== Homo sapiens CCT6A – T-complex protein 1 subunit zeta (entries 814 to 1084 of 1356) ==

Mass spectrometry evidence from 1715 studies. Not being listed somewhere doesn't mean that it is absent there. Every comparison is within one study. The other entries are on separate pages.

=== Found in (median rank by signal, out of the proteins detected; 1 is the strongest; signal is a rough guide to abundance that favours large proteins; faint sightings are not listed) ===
  esophagus; #520 of 2800 (6 studies, 370 to 1200)
  lung adenocarcinoma cells; #740 of 5600 (3 studies, 580 to 2700)
  B cells; #530 of 2900 (3 studies, 380 to 590)
  anus; #510 of 2600 (1 study)
  menstrual blood-derived mesenchymal stem cells; #360 of 1300 (1 study)
  subcutaneous adipose tissue; #560 of 3100 (4 studies, 480 to 650)
  muscle-tendon tissue; #560 of 3000 (1 study)
  urinary bladder; #560 of 3100 (2 studies, 520 to 600)
  neural retina; #290 of 810 (1 study)
  amnion; #470 of 2100 (1 study)
  jejunal enterocytes; #810 of 6200 (1 study)
  tumor interstitial fluid; #500 of 2200 (1 study)
  teratoma; #620 of 3400 (1 study)
  kidney; #580 of 3100 (8 studies, middle half 500 to 670)
  glomerulus; #430 of 1600 (6 studies, 320 to 770)
  hepatocytes; #630 of 3500 (7 studies, 480 to 950)
  sonicate fluid; #560 of 2700 (1 study)
  PEO1 cells; #860 of 6300 (1 study)
  lymph node; #490 of 2000 (1 study)
  sural nerve; #330 of 920 (1 study)
  ReN-derived astrocytes; #530 of 2300 (1 study)
  olfactory mucosa; #640 of 3300 (1 study)
  infected red blood cells (Plasmodium falciparum with Homo sapiens); #480 of 1900 (1 study)
  craniopharyngioma; #680 of 3600 (1 study)
  brainstem; #720 of 4000 (1 study)
  bile duct; #600 of 2800 (2 studies, 520 to 680)
  gingival epithelial cells; #390 of 1100 (1 study)
  aortic valve; #720 of 3800 (1 study)
  rectal cancer; #730 of 4000 (1 study)
  MDA-MB-435 cells; #520 of 2000 (1 study)
  pancreatic tumor stroma; #510 of 1900 (1 study)
  placenta; #470 of 1600 (3 studies, 390 to 650)
  oral squamous cell carcinoma tissue; #490 of 1700 (1 study)
  fibroblastic foci; #530 of 2000 (2 studies, 360 to 700)
  proximal colon; #470 of 1600 (1 study)
  distal colon; #470 of 1600 (1 study)
  endometrium; #760 of 4000 (1 study)
  hepatocyte spheroids; #680 of 3200 (3 studies, 430 to 880)
  skin tumor; #980 of 6500 (1 study)
  brain capillary; #240 of 390 (1 study)
  follicular fluid; #390 of 980 (1 study)
  visceral adipose tissue; #590 of 2300 (3 studies, 310 to 700)
  tubulointerstitium; #450 of 1300 (1 study)
  coronary artery; #370 of 880 (1 study)
  heart left ventricle; #700 of 3100 (5 studies, 580 to 950)
  skeletal muscle fibers; #590 of 2200 (7 studies, 410 to 1500)
  semen; #530 of 1800 (1 study)
  infrarenal aorta; #610 of 2300 (1 study)
  dental pulp; #390 of 870 (1 study)
  dermis; #630 of 2300 (3 studies, 180 to 1100)
  terminal ileum; #520 of 1500 (1 study)
  interventricular septum; #990 of 5400 (1 study)
  hepatic progenitor cells; #780 of 3400 (1 study)
  myocardium; #720 of 2800 (1 study)
  right atrial appendage; #850 of 3900 (1 study)
  chorionic villi; #460 of 1100 (2 studies, 290 to 630)
  epithelium overlying fibroblastic foci; #680 of 2500 (1 study)
  appendix; #620 of 2000 (1 study)
  cerebral arteries; #280 of 430 (1 study)
  tear fluid and conjunctival cells; #460 of 1100 (1 study)
  uterine fluid; #680 of 2400 (1 study)
  vestibular schwannoma; #330 of 530 (1 study)
  sputum; #670 of 2200 (2 studies, 650 to 680)
  gastric tumor stroma; #560 of 1500 (1 study)
  occipital artery; #930 of 4200 (1 study)
  trigeminal ganglion; #700 of 2300 (1 study)
  uterosacral ligament; #430 of 870 (1 study)
  cartilage; #370 of 620 (1 study)
  breast lobules; #440 of 900 (1 study)
  hepatocyte-like cells; #840 of 3300 (1 study)
  thyroid; #650 of 1900 (3 studies, 350 to 780)
  surgical drain fluid; #610 of 1700 (1 study)
  leukocytes; #450 of 880 (1 study)
  temporal artery; #990 of 4200 (1 study)
  type 1 skeletal muscle fibers; #670 of 1900 (1 study)
  bile; #690 of 2000 (2 studies, 580 to 810)
  motor cortex; #860 of 3000 (1 study)
  femoral artery; #940 of 3600 (1 study)
  medulla-derived Silk-Ovarioids; #380 of 580 (1 study)
  type 2 skeletal muscle fibers; #690 of 1900 (1 study)
  skeletal muscle; #740 of 2100 (17 studies, middle half 630 to 800)
  seminal vesicle; #690 of 1800 (1 study)
  bronchoalveolar lavage fluid; #920 of 3200 (2 studies, 590 to 1300)
  intestine; #810 of 2400 (2 studies, 460 to 1200)
  MCF7-TR cells; #600 of 1300 (1 study)
  mammary gland; #520 of 950 (1 study)
  heart; #900 of 2800 (5 studies, 290 to 1000)
  lung alveoli; #710 of 1700 (1 study)
  sweat; #530 of 920 (2 studies, 510 to 540)
  seminal plasma; #490 of 780 (1 study)
  spleen; #1000 of 3200 (1 study)
  amniotic fluid cells; #840 of 2200 (2 studies, 710 to 970)
  duodenum; #650 of 1300 (2 studies, 620 to 690)
  mature scar; #680 of 1400 (1 study)
  ileal surface epithelium; #590 of 1100 (1 study)
  urine; #840 of 2100 (4 studies, 610 to 1700)
  drain fluid; #720 of 1500 (1 study)
  soleus muscle; #1300 of 4700 (2 studies, 820 to 1800)
  right ventricle myocardium; #1000 of 2600 (1 study)
  cerebrospinal fluid; #630 of 1000 (1 study)
  intracellular in epithelial cells (Pseudomonas aeruginosa with Homo sapiens); #1300 of 4200 (1 study)
  nasal secretions; #750 of 1400 (1 study)
  epiretinal membrane; #710 of 1200 (1 study)
  left ventricle myocardium; #1100 of 2700 (2 studies, 690 to 1500)
  alveoli; #800 of 1400 (1 study)
  saliva; #750 of 1200 (1 study)
  carotid artery; #1000 of 2200 (1 study)
  mammary xenograft tumor (Homo sapiens with Mus musculus); #2600 of 8100 (1 study)
  dental plaque (microbial community with Homo sapiens); #1500 of 2500 (1 study)
  prostate tumor orthograft (Homo sapiens with Mus musculus); #1700 of 3000 (1 study)

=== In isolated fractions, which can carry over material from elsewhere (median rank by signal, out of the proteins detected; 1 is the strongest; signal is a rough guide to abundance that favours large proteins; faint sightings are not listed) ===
  naive pluripotent stem cells, chromatin; #28 of 5600 (1 study)
  MIHA cells, extracellular vesicles; #36 of 1800 (1 study)
  NCI-H358 cells in decellularized lung scaffold, extracellular matrix extract (Homo sapiens with Rattus norvegicus); #48 of 3000 (1 study)
  HEK293F cells, cytoplasm; #70 of 5700 (1 study)
  MT-2 cells, culture medium (Homo sapiens with human T-lymphotropic virus 1); #28 of 830 (1 study)
  K562 cells, NP-40-soluble fraction; #74 of 5400 (1 study)
  HEK293F cells, cytosol; #61 of 2900 (1 study)
  HEK293T cells, microsomes; #92 of 6400 (1 study)
  Expi293F cells, extracellular vesicles; #63 of 2900 (1 study)
  iPSC-derived motor neurons, synaptosomes; #76 of 3300 (1 study)
  HCT116 cells, cytoplasm; #78 of 3000 (2 studies, 72 to 83)
  HEK293T cells, gel filtration complex fractions; #56 of 1500 (1 study)
  C-33 A cells, cytoplasm; #69 of 2300 (1 study)
  KE-37 cells, centrosomes; #81 of 3000 (1 study)
  MHCCLM3 cells, extracellular vesicles; #57 of 1500 (1 study)
  Jurkat cells, extracellular vesicles; #82 of 3100 (2 studies, 70 to 95)
  MHCC97L cells, extracellular vesicles; #57 of 1500 (1 study)
  MIA PaCa-2 cells, membranes; #72 of 2300 (1 study)
  PLB-985 cells, extracellular vesicles; #63 of 1500 (1 study)
  HEK293 cells, cytosol; #78 of 2200 (2 studies, 73 to 84)
  HEK293T cells, FUS droplets; #84 of 2400 (1 study)
  PLB-985 cells, extracellular vesicles (Homo sapiens with Aspergillus fumigatus); #68 of 1500 (1 study)
  K562 cells, extracellular vesicles; #74 of 1700 (2 studies, 45 to 100)
  fetal cortex cerebroids, soluble ECM fraction; #94 of 2800 (1 study)
  fetal cortex cerebroids, cellular CHAPS-soluble fraction; #94 of 2700 (1 study)
  HCT116 cells, membranes; #100 of 3100 (2 studies, 100 to 110)
  HIPEC cells, extracellular vesicles (Homo sapiens with Human betaherpesvirus 5); #92 of 2300 (1 study)
  MOLM-14 cells, extracellular vesicles; #110 of 2800 (1 study)
  U2OS cells, mitochondria-enriched membranes; #120 of 3900 (1 study)
  glioblastoma cells, mitochondria-associated membranes; #180 of 7500 (1 study)
  iPSC-derived cortical neurons, insoluble fraction; #120 of 3200 (1 study)
  BLaER1 cells, chromatin; #150 of 4800 (1 study)
  virions (Zaire ebolavirus with Homo sapiens); #130 of 3300 (1 study)
  retina, RIPA buffer extract; #160 of 4600 (1 study)
  K562 cells, lysosomal insoluble fraction; #140 of 3600 (1 study)
  BxPC-3 cells, extracellular vesicles; #140 of 3600 (2 studies, 100 to 190)
  MDA-MB-231 cells, sheddome supernatant; #110 of 2100 (1 study)
  brain microvascular endothelial cells, culture medium; #100 of 1700 (1 study)
  SK-OV-3 cells, extracellular vesicles; #84 of 1200 (1 study)
  engineered vascular tissue, ECM-enriched extract (guanidine); #220 of 7800 (1 study)
  MDA-MB-231 cells, nucleus; #170 of 4600 (1 study)
  pancreatic cancer cell lines, culture medium; #160 of 4100 (1 study)
  NGP cells, plasma membrane; #190 of 5500 (1 study)
  primary NK cells, extracellular vesicles; #110 of 1700 (1 study)
  brain microvascular endothelial cells, extracellular vesicles (Homo sapiens with Escherichia coli); #91 of 1200 (1 study)
  HEK293 cells, culture medium; #130 of 2500 (1 study)
  fibroblasts, mitochondria; #130 of 2300 (1 study)
  HIPEC cells, extracellular vesicles; #130 of 2200 (1 study)
  U937 cells, culture medium; #120 of 2100 (1 study)
  lung cancer cell lines, culture medium; #180 of 4100 (1 study)
  SiHa cells, cytoplasm; #130 of 2200 (1 study)
  fibroblasts, cytosol; #220 of 6100 (1 study)
  Huh7 cells, culture medium; #110 of 1400 (1 study)
  kidney organoids, cellular fraction; #180 of 4100 (1 study)
  MEG-01 cells, secretome; #140 of 2300 (1 study)
  IGR37 cells, insoluble secretome fraction; #59 of 420 (1 study)
  HEK293 cells, soluble fraction; #190 of 4300 (1 study)
  LoVo cells, extracellular vesicles; #130 of 2000 (1 study)
  fibroblasts, cytosol (Homo sapiens with Murine respirovirus); #230 of 5900 (1 study)
  colorectal cancer cell lines, culture medium; #190 of 4100 (1 study)
  apoptotic bodies, extracellular vesicles; #140 of 2200 (1 study)
  NB-EBC1 cells, plasma membrane; #220 of 5000 (1 study)
  fibroblasts, organelles; #250 of 6700 (1 study)
  BEAS-2B cells, cytoplasm; #190 of 3800 (1 study)
  HUVEC, culture medium; #180 of 3100 (1 study)
  iPSC-derived astrocytes, extracellular vesicles; #190 of 3600 (1 study)
  fibroblasts, organelles (Homo sapiens with Murine respirovirus); #260 of 6700 (1 study)
  MIA PaCa-2 cells, culture medium; #160 of 2600 (2 studies, 160 to 170)
  JEG-3 cells, extracellular vesicles (Homo sapiens with Zika virus); #130 of 1600 (1 study)
  SH-SY5Y cells, extracellular neuromelanin-like granules; #140 of 1900 (1 study)
  cerebral cortex, synaptoneurosomes; #240 of 5400 (1 study)
  HEK293T cells, culture medium; #130 of 1600 (1 study)
  SUIT-2 cells, culture medium; #140 of 1900 (1 study)
  OE21 cells, culture medium; #110 of 1200 (1 study)
  IMR-90 cells, insoluble fraction; #280 of 7300 (1 study)
  red blood cells, membranes; #93 of 770 (2 studies, 90 to 96)
  AGS cells, extracellular vesicles; #130 of 1400 (1 study)
  vascular smooth muscle cells, extracellular vesicles; #160 of 2300 (2 studies, 110 to 220)
  DiFi cells, extracellular nanoparticles; #120 of 1300 (1 study)
  iPSC-derived astrocytes, extracellular vesicles (Homo sapiens with JC polyomavirus); #210 of 3600 (1 study)
  IMR-90 cells, soluble fraction; #290 of 7100 (1 study)
  retina, extracellular vesicles; #120 of 1300 (1 study)
  KG-1a cells, SMA-resistant membranes; #180 of 2700 (1 study)
  NCI-H2081 cells, culture medium; #140 of 1400 (1 study)
  MOLM-13 cells, mitochondria; #160 of 2100 (1 study)
  SK-N-BE(2)-C cells, plasma membrane; #250 of 4900 (1 study)
  HCT116 cells, culture medium; #180 of 2400 (2 studies, 110 to 250)
  LN-308 cells, culture medium; #120 of 1100 (1 study)
  RL95-2 cells, extracellular vesicles; #140 of 1400 (1 study)
  virions (Human betaherpesvirus 5 with Homo sapiens); #180 of 2300 (2 studies, 170 to 190)
  cerebral cortex, microvessels; #300 of 6100 (1 study)
  CD4+ T cells, extracellular vesicles; #120 of 1000 (1 study)
  Jurkat cells, SMA-resistant membranes; #150 of 1500 (1 study)
  HT-29 cells, extracellular vesicles; #190 of 2300 (1 study)
  IMR-90 cells, lysosomes; #140 of 1300 (1 study)
  iPSC-derived cardiac fibroblast matrix, decellularized extracellular matrix; #300 of 5700 (1 study)
  H1703 cells, culture medium; #130 of 1100 (1 study)
  PC-3 cells, membranes; #280 of 4600 (1 study)
  MDA-MB-231 cells, membranes; #270 of 4300 (1 study)
  U2OS cells, mitochondrial membranes; #250 of 3600 (1 study)
  cancer-associated fibroblasts, culture medium; #260 of 4100 (1 study)
  BxPC-3 cells, extracellular vesicles (Homo sapiens with Rattus norvegicus); #130 of 960 (1 study)
  pancreatic cancer cell lines, cell surface; #250 of 3600 (1 study)
  HEK293 cells, extracellular vesicles; #120 of 770 (1 study)
  T128 cells, cell surface; #220 of 2800 (1 study)
  HCT116 cells, extracellular vesicles; #180 of 1800 (1 study)
  pancreatic stellate cells, culture medium; #190 of 2100 (1 study)
  engineered vascular tissue, soluble extract; #380 of 8100 (1 study)
  16HBE14o- cells, microvesicles; #260 of 3800 (1 study)
  C91/PL cells, virions (Homo sapiens with Human T-lymphotropic virus 1); #190 of 2100 (1 study)
  JEG-3 cells, extracellular vesicles; #170 of 1600 (1 study)
  SW480 cells, extracellular vesicles; #170 of 1600 (2 studies, 120 to 230)
  MCF-7 cells, extracellular vesicles; #200 of 2100 (3 studies, 110 to 220)
  AGS cells, extracellular vesicles (Homo sapiens with Helicobacter pylori); #170 of 1600 (1 study)
  LNCaP cells, extracellular vesicles; #270 of 3800 (1 study)
  NBL-S cells, plasma membrane; #300 of 4800 (1 study)
  RKO cells, culture medium; #210 of 2200 (1 study)
  skin fibroblasts, extracellular vesicles; #100 of 520 (1 study)
  KM12L4a cells, culture medium; #230 of 2700 (1 study)
  seminal plasma, extracellular vesicles; #210 of 2200 (1 study)
  Kelly cells, plasma membrane; #260 of 3400 (1 study)
  breast cancer bone metastatic cells, Dact1 condensates; #150 of 1100 (1 study)
  LAPC-4 cells, extracellular vesicles; #340 of 5600 (1 study)
  MDA-MB-231 cells, cytosol; #300 of 4200 (1 study)
  HUVEC, extracellular matrix deposit; #190 of 1700 (1 study)
  trophectoderm stem cells, extracellular vesicles; #220 of 2300 (1 study)
  PANC-1 cells, extracellular vesicles; #230 of 2500 (1 study)
  rhabdomyosarcoma cells, membranes; #310 of 4500 (1 study)
  Huh7 cells, cytoplasm; #350 of 5700 (1 study)
  HS-5 cells, culture medium; #200 of 1900 (1 study)
  HD-MB03 cells, nucleus; #220 of 2200 (1 study)
  H522 cells, culture medium; #170 of 1300 (1 study)
  16HBE14o- cells, microvesicles (Homo sapiens with Mycobacteroides abscessus); #320 of 4500 (1 study)
  MDA-MB-231 cells, extracellular vesicles; #210 of 1900 (5 studies, 160 to 360)
  brain microvascular endothelial cells, extracellular vesicles; #190 of 1500 (3 studies, 96 to 280)
  MDA-MB-231 cells, cell surface; #100 of 450 (1 study)
  angular gyrus, Sarkosyl-soluble fraction; #310 of 4000 (1 study)
  Ewing sarcoma xenograft tumors, plasma membrane (Homo sapiens with Mus musculus); #220 of 1800 (1 study)
  pancreatic cancer cells, culture medium; #180 of 1300 (1 study)
  pancreatic ductal adenocarcinoma cells, secretome; #280 of 3100 (1 study)
  BxPC-3 cells, culture medium; #260 of 2600 (1 study)
  H1975 cells, culture medium; #180 of 1200 (1 study)
  SU-DHL-5 cells, chromatin; #300 of 3400 (1 study)
  LoVo cells, culture medium; #240 of 2100 (1 study)
  neuroblastoma tumoroids, culture medium; #180 of 1200 (1 study)
  foreskin fibroblasts, cytoplasm; #400 of 5900 (1 study)
  H1299 cells, nuclear inclusions; #300 of 3300 (1 study)
  white matter, extracellular vesicles; #310 of 3500 (1 study)
  HEK293 cells, nucleoplasm; #320 of 3700 (2 studies, 260 to 380)
  HEK293T cells, lysosomes; #280 of 2700 (1 study)
  fetal cortex cerebroids, insoluble extracellular matrix fraction; #270 of 2500 (1 study)
  pancreatic cancer stem cells, culture medium; #200 of 1400 (1 study)
  COLO 205 cells, extracellular vesicles; #250 of 2100 (1 study)
  HCC4018 cells, culture medium; #210 of 1500 (1 study)
  IMR-5 cells, plasma membrane; #370 of 4500 (1 study)
  umbilical vein endothelial cells, mitochondria (Homo sapiens with Acinetobacter baumannii); #280 of 2600 (1 study)
  A549 cells, early endosomes (Homo sapiens with Influenza A virus); #470 of 7400 (1 study)
  BEAS-2B cells, nucleus; #330 of 3600 (1 study)
  breast fibroblasts, extracellular vesicles; #190 of 1100 (1 study)
  red blood cells, membrane vesicles; #110 of 410 (1 study)
  kidney organoids, extracellular matrix; #330 of 3500 (1 study)